# Rattus norvegicus Bbs2 – BBSome complex member BBS2

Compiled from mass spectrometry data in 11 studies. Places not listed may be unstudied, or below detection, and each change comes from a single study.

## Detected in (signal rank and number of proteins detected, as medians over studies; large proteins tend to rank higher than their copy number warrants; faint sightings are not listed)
  spermatocytes [rank 1600 of 4300 (1 study)]
  spermatids [rank 1600 of 4200 (1 study)]
  spinal cord [rank 2300 of 5700 (2 studies, 1700 to 2900)]
  testis [rank 2300 of 4200 (2 studies, 1900 to 2700)]
  Sertoli cells [rank 2800 of 4400 (1 study)]
  neurointermediate lobe of pituitary [rank 3700 of 7400 (2 studies, 3300 to 4000)]
  hippocampus [rank 4900 of 8500 (2 studies, 4900 to 5000)]
  INS-1E cells [rank 5700 of 10000 (1 study)]

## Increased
  ATG5 knockout vs wild type — rat PC12 cells (total cell lysate) — 2.1× (n=3)

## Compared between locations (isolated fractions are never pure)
  testis vs kidney — Rattus norvegicus — 6.4× higher (n=4)